Proteome of wild-type human iPSC-derived cardiomyocytes after 30 days of differentiation (rows 1–361 of 3256)

Human induced pluripotent stem cells reprogrammed from newborn foreskin fibroblasts were turned into cardiomyocytes over 30 days. Differentiation used Wnt activation with CHIR99021 plus Activin A, followed by Wnt inhibition with IWR-1. Whole-cell lysates were analysed by label-free mass spectrometry. These unedited cells are the isogenic controls for a line carrying a CRISPR-engineered heterozygous knockout of RYR2, the cardiac ryanodine receptor that releases calcium from the sarcoplasmic reticulum.

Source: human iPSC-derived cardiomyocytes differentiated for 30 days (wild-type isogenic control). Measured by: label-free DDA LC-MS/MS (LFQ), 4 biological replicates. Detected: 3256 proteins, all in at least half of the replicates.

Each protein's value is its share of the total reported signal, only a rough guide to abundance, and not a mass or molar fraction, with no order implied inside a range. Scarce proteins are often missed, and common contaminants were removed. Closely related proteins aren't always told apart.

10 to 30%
  Actin, alpha cardiac muscle 1 (ACTC1)
  Myosin-7 (MYH7)

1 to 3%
  Alpha-actinin-2 (ACTN2)
  ATP synthase F(1) complex subunit alpha, mitochondrial (ATP5F1A)
  ATP synthase F(1) complex subunit beta, mitochondrial (ATP5F1B)
  Histone H2B type 1-L (H2BC13/H2BC14/H2BC15/…)
  Histone H4 (H4C1)
  Tropomyosin alpha-1 chain (TPM1)
  Titin (TTN)
  Vimentin (VIM)

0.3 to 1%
  Aconitate hydratase, mitochondrial (ACO2)
  Actin, cytoplasmic 1 (ACTB/ACTG1)
  Alpha-actinin-1 (ACTN1)
  Neuroblast differentiation-associated protein AHNAK (AHNAK)
  Sarcoplasmic/endoplasmic reticulum calcium ATPase 2 (ATP2A2)
  Elongation factor 1-alpha 1 (EEF1A1/EEF1A1P5)
  Filamin-C (FLNC)
  Glyceraldehyde-3-phosphate dehydrogenase (GAPDH)
  Histone H2A type 2-A (H2AC18/H2AC20)
  Histone H2AX (H2AX)
  Histone H3.1t (H3-4/H3C15/H3C1)
  Heterogeneous nuclear ribonucleoprotein A1 (HNRNPA1/HNRNPA1L2)
  Heterogeneous nuclear ribonucleoproteins A2/B1 (HNRNPA2B1)
  Heterogeneous nuclear ribonucleoprotein K (HNRNPK)
  Heterogeneous nuclear ribonucleoprotein U (HNRNPU)
  Endoplasmic reticulum chaperone BiP (HSPA5)
  Heat shock cognate 71 kDa protein (HSPA8)
  Heat shock protein beta-1 (HSPB1)
  60 kDa heat shock protein, mitochondrial (HSPD1)
  Isocitrate dehydrogenase [NADP], mitochondrial (IDH2)
  Keratin, type I cytoskeletal 18 (KRT18)
  Keratin, type II cytoskeletal 8 (KRT8)
  LIM domain-binding protein 3 (LDB3)
  Prelamin-A/C (LMNA)
  Malate dehydrogenase, mitochondrial (MDH2)
  Myosin-binding protein C, cardiac-type (MYBPC3)
  Myosin regulatory light chain 2, ventricular/cardiac muscle isoform (MYL2)
  Myosin light chain 3 (MYL3)
  Myosin light chain 4 (MYL4)
  Nestin (NES)
  Nucleophosmin (NPM1)
  Serpin H1 (SERPINH1)
  ADP/ATP translocase 3 (SLC25A6)
  Spectrin alpha chain, non-erythrocytic 1 (SPTAN1)
  Spectrin beta chain, non-erythrocytic 1 (SPTBN1)
  Troponin T, cardiac muscle (TNNT2)
  Tubulin alpha-1C chain (TUBA1C)
  Tubulin beta chain (TUBB)
  Xin actin-binding repeat-containing protein 1 (XIRP1)

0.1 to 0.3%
  Alpha-actinin-4 (ACTN4)
  Fructose-bisphosphate aldolase A (ALDOA)
  Annexin A2 (ANXA2/ANXA2P2)
  Sodium/potassium-transporting ATPase subunit alpha-1 (ATP1A1)
  ATP synthase peripheral stalk subunit b, mitochondrial (ATP5PB)
  Calreticulin (CALR)
  Calumenin (CALU)
  Calnexin (CANX)
  Cofilin-1 (CFL1)
  Cytoskeleton-associated protein 4 (CKAP4)
  Clathrin heavy chain 1 (CLTC)
  Citrate synthase, mitochondrial (CS)
  Exportin-2 (CSE1L)
  Catenin alpha-1 (CTNNA1)
  Cytochrome c (CYCS)
  ATP-dependent RNA helicase A (DHX9)
  Desmoplakin (DSP)
  Alpha-enolase (ENO1)
  Ezrin (EZR)
  Fumarate hydratase, mitochondrial (FH)
  Fibronectin (FN1)
  Neutral alpha-glucosidase AB (GANAB)
  Aspartate aminotransferase, mitochondrial (GOT2)
  Histone H1.2 (H1-2)
  Histone H1.5 (H1-5)
  Trifunctional enzyme subunit alpha, mitochondrial (HADHA)
  Trifunctional enzyme subunit beta, mitochondrial (HADHB)
  Hexokinase-1 (HK1)
  Heterogeneous nuclear ribonucleoprotein A3 (HNRNPA3)
  Heterogeneous nuclear ribonucleoproteins C1/C2 (HNRNPC)
  Heterogeneous nuclear ribonucleoprotein D0 (HNRNPD)
  Heterogeneous nuclear ribonucleoprotein H (HNRNPH1)
  Heterogeneous nuclear ribonucleoprotein L (HNRNPL)
  Heterogeneous nuclear ribonucleoprotein M (HNRNPM)
  Heat shock protein HSP 90-alpha (HSP90AA1)
  Heat shock protein HSP 90-beta (HSP90AB1)
  Endoplasmin (HSP90B1)
  Stress-70 protein, mitochondrial (HSPA9)
  10 kDa heat shock protein, mitochondrial (HSPE1)
  Isocitrate dehydrogenase [NAD] subunit alpha, mitochondrial (IDH3A)
  Interleukin enhancer-binding factor 3 (ILF3)
  MICOS complex subunit MIC60 (IMMT)
  Kinectin (KTN1)
  L-lactate dehydrogenase B chain (LDHB)
  Lamin-B1 (LMNB1)
  Leucine-rich PPR motif-containing protein, mitochondrial (LRPPRC)
  Matrin-3 (MATR3)
  Malate dehydrogenase, cytoplasmic (MDH1)
  Myosin-10 (MYH10)
  Myosin-6 (MYH6)
  Myosin-9 (MYH9)
  Myosin regulatory light chain 2, atrial isoform (MYL7)
  Nucleolin (NCL)
  Nebulette (NEBL)
  NAD(P) transhydrogenase, mitochondrial (NNT)
  Non-POU domain-containing octamer-binding protein (NONO)
  Protein disulfide-isomerase (P4HB)
  Pyruvate dehydrogenase E1 component subunit beta, mitochondrial (PDHB)
  Protein disulfide-isomerase A3 (PDIA3)
  PDZ and LIM domain protein 5 (PDLIM5)
  ATP-dependent 6-phosphofructokinase, platelet type (PFKP)
  Phosphoglycerate kinase 1 (PGK1)
  Prohibitin-2 (PHB2)
  Pyruvate kinase PKM (PKM)
  Plakophilin-2 (PKP2)
  Plectin (PLEC)
  Thioredoxin-dependent peroxide reductase, mitochondrial (PRDX3)
  DNA-dependent protein kinase catalytic subunit (PRKDC)
  RNA-binding motif protein, X chromosome (RBMX)
  Dolichyl-diphosphooligosaccharide--protein glycosyltransferase subunit 1 (RPN1)
  Reticulon-4 (RTN4)
  Splicing factor, proline- and glutamine-rich (SFPQ)
  Solute carrier family 25 member 3 (SLC25A3)
  ADP/ATP translocase 1 (SLC25A4)
  Sorbin and SH3 domain-containing protein 2 (SORBS2)
  Synaptopodin 2-like protein (SYNPO2L)
  Troponin C, slow skeletal and cardiac muscles (TNNC1)
  Troponin I, slow skeletal muscle (TNNI1)
  Triosephosphate isomerase (TPI1)
  Tropomyosin alpha-3 chain (TPM3)
  Transcription intermediary factor 1-beta (TRIM28)
  Elongation factor Tu, mitochondrial (TUFM)
  Ubiquitin-ribosomal protein eL40 fusion protein (UBA52/RPS27A/UBB/…)
  Cytochrome b-c1 complex subunit 2, mitochondrial (UQCRC2)
  Vinculin (VCL)
  Transitional endoplasmic reticulum ATPase (VCP)
  Non-selective voltage-gated ion channel VDAC1 (VDAC1)
  Non-selective voltage-gated ion channel VDAC2 (VDAC2)
  X-ray repair cross-complementing protein 5 (XRCC5)
  X-ray repair cross-complementing protein 6 (XRCC6)
  14-3-3 protein epsilon (YWHAE)
  14-3-3 protein zeta/delta (YWHAZ)

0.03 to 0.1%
  Actin-binding LIM protein 1 (ABLIM1)
  3-ketoacyl-CoA thiolase, mitochondrial (ACAA2)
  Medium-chain specific acyl-CoA dehydrogenase, mitochondrial (ACADM)
  Very long-chain specific acyl-CoA dehydrogenase, mitochondrial (ACADVL)
  Acetyl-CoA acetyltransferase, mitochondrial (ACAT1)
  Mitochondrial inner membrane m-AAA protease component AFG3L2 (AFG3L2)
  Adenosylhomocysteinase (AHCY)
  Apoptosis-inducing factor 1, mitochondrial (AIFM1)
  A-kinase anchor protein 12 (AKAP12)
  Aldehyde dehydrogenase, mitochondrial (ALDH2)
  THO complex subunit 4 (ALYREF)
  Ankyrin-3 (ANK3)
  Annexin A6 (ANXA6)
  ADP-ribosylation factor 1 (ARF1/ARF3)
  PRA1 family protein 3 (ARL6IP5)
  Acid ceramidase (ASAH1)
  Sodium/potassium-transporting ATPase subunit beta-1 (ATP1B1)
  Plasma membrane calcium-transporting ATPase 4 (ATP2B4)
  ATP synthase F(1) complex subunit gamma, mitochondrial (ATP5F1C)
  ATP synthase F(0) complex subunit g, mitochondrial (ATP5MG)
  ATP synthase peripheral stalk subunit d, mitochondrial (ATP5PD)
  ATP synthase peripheral stalk subunit F6, mitochondrial (ATP5PF)
  ATP synthase peripheral stalk subunit OSCP, mitochondrial (ATP5PO)
  Basal cell adhesion molecule (BCAM)
  Basigin (BSG)
  Complement component 1 Q subcomponent-binding protein, mitochondrial (C1QBP)
  Caldesmon (CALD1)
  Calmodulin-3 (CALM3/CALM2/CALM1)
  Calcium/calmodulin-dependent protein kinase type II subunit delta (CAMK2D)
  Adenylyl cyclase-associated protein 2 (CAP2)
  T-complex protein 1 subunit beta (CCT2)
  T-complex protein 1 subunit gamma (CCT3)
  T-complex protein 1 subunit delta (CCT4)
  T-complex protein 1 subunit epsilon (CCT5)
  T-complex protein 1 subunit zeta (CCT6A)
  T-complex protein 1 subunit theta (CCT8)
  Cadherin-2 (CDH2)
  Cold-inducible RNA-binding protein (CIRBP)
  Calponin-1 (CNN1)
  Collagen alpha-1(XVIII) chain (COL18A1)
  Cytochrome c oxidase subunit 4 isoform 1, mitochondrial (COX4I1)
  Cysteine-rich protein 2 (CRIP2)
  Alpha-crystallin B chain (CRYAB)
  Cysteine and glycine-rich protein 3 (CSRP3)
  Catenin beta-1 (CTNNB1)
  Catenin delta-1 (CTNND1)
  Cathepsin D (CTSD)
  Src substrate cortactin (CTTN)
  NADH-cytochrome b5 reductase 3 (CYB5R3)
  Drebrin (DBN1)
  Probable ATP-dependent RNA helicase DDX17 (DDX17)
  Spliceosome RNA helicase DDX39B (DDX39B)
  Probable ATP-dependent RNA helicase DDX5 (DDX5)
  2,4-dienoyl-CoA reductase [(3E)-enoyl-CoA-producing], mitochondrial (DECR1)
  Desmin (DES)
  Dihydrolipoyllysine-residue acetyltransferase component of pyruvate dehydrogenase complex, mitochondrial (DLAT)
  Dihydrolipoyl dehydrogenase, mitochondrial (DLD)
  Dihydrolipoyllysine-residue succinyltransferase component of 2-oxoglutarate dehydrogenase complex, mitochondrial (DLST)
  Dystrophin (DMD)
  Dihydropyrimidinase-related protein 3 (DPYSL3)
  Cytoplasmic dynein 1 heavy chain 1 (DYNC1H1)
  Delta(3,5)-Delta(2,4)-dienoyl-CoA isomerase, mitochondrial (ECH1)
  Enoyl-CoA hydratase, mitochondrial (ECHS1)
  Enoyl-CoA delta isomerase 1, mitochondrial (ECI1)
  Elongation factor 1-alpha 2 (EEF1A2)
  Elongation factor 1-delta (EEF1D)
  Elongation factor 1-gamma (EEF1G)
  Elongation factor 2 (EEF2)
  Eukaryotic initiation factor 4A-I (EIF4A1)
  ELAV-like protein 1 (ELAVL1)
  Band 4.1-like protein 3 (EPB41L3)
  Electron transfer flavoprotein subunit alpha, mitochondrial (ETFA)
  Electron transfer flavoprotein subunit beta (ETFB)
  Fatty acid-binding protein, heart (FABP3)
  Filamin-A (FLNA)
  Filamin-B (FLNB)
  Flotillin-1 (FLOT1)
  Flotillin-2 (FLOT2)
  Far upstream element-binding protein 1 (FUBP1)
  Glutamine amidotransferase-like class 1 domain-containing protein 3, mitochondrial (GATD3)
  Glutamate dehydrogenase 1, mitochondrial (GLUD1/GLUD2)
  Glucose-6-phosphate isomerase (GPI)
  Glutathione S-transferase P (GSTP1)
  Histone H2A.V (H2AZ2/H2AZ1)
  High mobility group protein B1 (HMGB1/HMGB1P1)
  Heterogeneous nuclear ribonucleoprotein A0 (HNRNPA0)
  Heterogeneous nuclear ribonucleoprotein D-like (HNRNPDL)
  Heterogeneous nuclear ribonucleoprotein H3 (HNRNPH3)
  Heterogeneous nuclear ribonucleoprotein R (HNRNPR)
  Heterogeneous nuclear ribonucleoprotein U-like protein 2 (HNRNPUL2)
  Sarcoplasmic reticulum histidine-rich calcium-binding protein (HRC)
  3-hydroxyacyl-CoA dehydrogenase type-2 (HSD17B10)
  Heat shock 70 kDa protein 1B (HSPA1B/HSPA1A)
  Heat shock 70 kDa protein 4 (HSPA4)
  Basement membrane-specific heparan sulfate proteoglycan core protein (HSPG2)
  Hypoxia up-regulated protein 1 (HYOU1)
  Isoleucine--tRNA ligase, mitochondrial (IARS2)
  Isocitrate dehydrogenase [NAD] subunit beta, mitochondrial (IDH3B)
  Insulin-like growth factor 2 mRNA-binding protein 1 (IGF2BP1)
  Interleukin enhancer-binding factor 2 (ILF2)
  Integrin beta-1 (ITGB1)
  Junction plakoglobin (JUP)
  KH domain-containing, RNA-binding, signal transduction-associated protein 1 (KHDRBS1)
  Far upstream element-binding protein 2 (KHSRP)
  Importin subunit beta-1 (KPNB1)
  Laminin subunit beta-1 (LAMB1)
  Laminin subunit gamma-1 (LAMC1)
  L-lactate dehydrogenase A chain (LDHA)
  Lamin-B2 (LMNB2)
  LIM domain only protein 7 (LMO7)
  Lon protease homolog, mitochondrial (LONP1)
  Core histone macro-H2A.1 (MACROH2A1)
  Core histone macro-H2A.2 (MACROH2A2)
  Microtubule-associated protein 4 (MAP4)
  Glutathione S-transferase 3, mitochondrial (MGST3)
  Cytochrome c oxidase subunit 2 (MT-CO2)
  Mitochondrial carrier homolog 2 (MTCH2)
  Myosin-1 (MYH1)
  Myosin regulatory light chain 12B (MYL12B/MYL12A)
  Unconventional myosin-XVIIIa (MYO18A)
  Myomesin-1 (MYOM1)
  Myozenin-2 (MYOZ2)
  Nuclear autoantigenic sperm protein (NASP)
  NADH-ubiquinone oxidoreductase 75 kDa subunit, mitochondrial (NDUFS1)
  NADH dehydrogenase [ubiquinone] iron-sulfur protein 3, mitochondrial (NDUFS3)
  Nexilin (NEXN)
  2-oxoglutarate dehydrogenase complex component E1 (OGDH)
  Succinyl-CoA:3-ketoacid coenzyme A transferase 1, mitochondrial (OXCT1)
  Polyadenylate-binding protein 1 (PABPC1/PABPC3)
  PALM2-AKAP2 fusion protein (PALM2AKAP2)
  Poly [ADP-ribose] polymerase 1 (PARP1)
  Poly(rC)-binding protein 1 (PCBP1)
  Pyruvate dehydrogenase E1 component subunit alpha, somatic form, mitochondrial (PDHA1)
  Protein disulfide-isomerase A4 (PDIA4)
  Protein disulfide-isomerase A6 (PDIA6)
  PDZ and LIM domain protein 1 (PDLIM1)
  Profilin-1 (PFN1)
  Phosphoglycerate mutase 1 (PGAM1)
  Prohibitin 1 (PHB1)
  Phospholamban (PLN)
  Peptidyl-prolyl cis-trans isomerase A (PPIA)
  Peptidyl-prolyl cis-trans isomerase B (PPIB)
  Serine/threonine-protein phosphatase 2A 65 kDa regulatory subunit A alpha isoform (PPP2R1A)
  Peroxiredoxin-1 (PRDX1)
  Peroxiredoxin-2 (PRDX2)
  Peroxiredoxin-5, mitochondrial (PRDX5)
  Glucosidase 2 subunit beta (PRKCSH)
  Pre-mRNA-processing-splicing factor 8 (PRPF8)
  Polypyrimidine tract-binding protein 1 (PTBP1)
  Glycogen phosphorylase, brain form (PYGB)
  Ras-related protein Rab-6A (RAB6A)
  Small ribosomal subunit protein RACK1 (RACK1)
  RNA-binding protein Raly (RALY)
  GTP-binding nuclear protein Ran (RAN)
  Reticulocalbin-1 (RCN1)
  Large ribosomal subunit protein eL13 (RPL13)
  Large ribosomal subunit protein eL15 (RPL15)
  Large ribosomal subunit protein eL18 (RPL18)
  Large ribosomal subunit protein uL23 (RPL23A)
  Large ribosomal subunit protein uL3 (RPL3)
  Large ribosomal subunit protein uL4 (RPL4)
  Large ribosomal subunit protein uL18 (RPL5)
  Large ribosomal subunit protein eL6 (RPL6)
  Large ribosomal subunit protein uL30 (RPL7)
  Large ribosomal subunit protein eL8 (RPL7A)
  Large ribosomal subunit protein uL10 (RPLP0/RPLP0P6)
  Large ribosomal subunit protein P2 (RPLP2)
  Dolichyl-diphosphooligosaccharide--protein glycosyltransferase subunit 2 (RPN2)
  Small ribosomal subunit protein uS3 (RPS3)
  Small ribosomal subunit protein eS4, X isoform (RPS4X)
  Small ribosomal subunit protein eS7 (RPS7)
  Small ribosomal subunit protein eS8 (RPS8)
  Small ribosomal subunit protein uS4 (RPS9)
  Small ribosomal subunit protein uS2 (RPSA)
  Scaffold attachment factor B1 (SAFB)
  Septin-2 (SEPTIN2)
  Septin-7 (SEPTIN7)
  Protein SET (SET)
  Splicing factor 3B subunit 1 (SF3B1)
  Splicing factor 3B subunit 2 (SF3B2)
  Splicing factor 3B subunit 3 (SF3B3)
  Sideroflexin-1 (SFXN1)
  Serine hydroxymethyltransferase, mitochondrial (SHMT2)
  Monocarboxylate transporter 1 (SLC16A1)
  Mitochondrial 2-oxoglutarate/malate carrier protein (SLC25A11)
  Electrogenic aspartate/glutamate antiporter SLC25A12, mitochondrial (SLC25A12)
  ADP/ATP translocase 2 (SLC25A5)
  Amino acid transporter heavy chain SLC3A2 (SLC3A2)
  Sodium/calcium exchanger 1 (SLC8A1)
  Staphylococcal nuclease domain-containing protein 1 (SND1)
  U5 small nuclear ribonucleoprotein 200 kDa helicase (SNRNP200)
  Superoxide dismutase [Mn], mitochondrial (SOD2)
  Serine/arginine-rich splicing factor 1 (SRSF1)
  Serine/arginine-rich splicing factor 7 (SRSF7)
  Lupus La protein (SSB)
  Single-stranded DNA-binding protein, mitochondrial (SSBP1)
  Succinate--CoA ligase [ADP-forming] subunit beta, mitochondrial (SUCLA2)
  Supervillin (SVIL)
  Heterogeneous nuclear ribonucleoprotein Q (SYNCRIP)
  TATA-binding protein-associated factor 2N (TAF15)
  Transgelin (TAGLN)
  T-complex protein 1 subunit alpha (TCP1)
  Transferrin receptor protein 1 (TFRC)
  Protein-glutamine gamma-glutamyltransferase 2 (TGM2)
  Thrombospondin-1 (THBS1)
  Talin-1 (TLN1)
  Tropomodulin-1 (TMOD1)
  Lamina-associated polypeptide 2, isoform alpha (TMPO)
  Tubulin beta-4B chain (TUBB4B)
  Splicing factor U2AF 65 kDa subunit (U2AF2)
  Ubiquitin-like modifier-activating enzyme 1 (UBA1)
  UTP--glucose-1-phosphate uridylyltransferase (UGP2)
  Protein unc-45 homolog B (UNC45B)
  Cytochrome b-c1 complex subunit 1, mitochondrial (UQCRC1)
  Utrophin (UTRN)
  Vesicle-associated membrane protein-associated protein A (VAPA)
  Non-selective voltage-gated ion channel VDAC3 (VDAC3)
  WD repeat-containing protein 1 (WDR1)
  Y-box-binding protein 1 (YBX1)
  14-3-3 protein gamma (YWHAG)

Sarcomeric proteins dominate the top of the list, led by cardiac actin (ACTC1), beta-myosin heavy chain (MYH7), alpha-actinin-2, tropomyosin and titin, with cardiac troponin T and myosin-binding protein C close behind. The atrial/embryonic light chain MYL4 is about as abundant as the ventricular MYL2, which fits the immature, mixed identity typical of stem-cell-derived cardiomyocytes. Vimentin, nestin and keratins 8 and 18 are also prominent, likely reflecting non-myocyte cells or immature cells in the differentiation culture. The replicates are aliquots of cells from a single isogenic line derived from one donor, so they are repeats and not independent individuals.